# Homo sapiens BEX1 (Protein BEX1) [Q9HBH7]

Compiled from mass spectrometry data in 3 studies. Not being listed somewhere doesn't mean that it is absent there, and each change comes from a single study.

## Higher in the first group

Torin plus ATR inhibitor vs Torin alone [cultured human cells (FamC set)]: 1.4× (n=4)
Torin plus ATR inhibitor vs Torin alone [cultured human cells (FamB set)]: 2.1× (n=4)

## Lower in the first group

TGF-β1 vs untreated [human LX-2 hepatic stellate cell line lysates]: 3.1× (n=6)

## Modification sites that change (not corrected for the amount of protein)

S104 phosphorylation (Q9HBH7): kinase-dead DYRK1A(K188R)-SFB vs wild-type DYRK1A-SFB overexpression [human RPE-1 retinal pigment epithelial cells]: 1.3× lower (n=4)